**CHMP2A Charged multivesicular body protein 2a in Equus caballus [F6PUX8]**

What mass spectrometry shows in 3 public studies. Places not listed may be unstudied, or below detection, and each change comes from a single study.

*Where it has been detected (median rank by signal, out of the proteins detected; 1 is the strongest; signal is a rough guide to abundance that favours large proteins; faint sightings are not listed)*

- deep digital flexor tendon [#1700 of 3900 (1 study)]
- superficial digital flexor tendon [#1900 of 4600 (1 study)]
- articular cartilage [#1600 of 3000 (1 study)]
- right atrium [#2700 of 4800 (1 study)]
- left atrium [#2700 of 4500 (1 study)]
- left ventricle [#2700 of 4500 (1 study)]
- right ventricle [#2700 of 4600 (1 study)]
- common digital extensor tendon [#2500 of 3800 (1 study)]

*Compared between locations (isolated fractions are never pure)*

- deep digital flexor tendon vs common digital extensor tendon [Equus caballus]: 1.9-fold higher (n=19)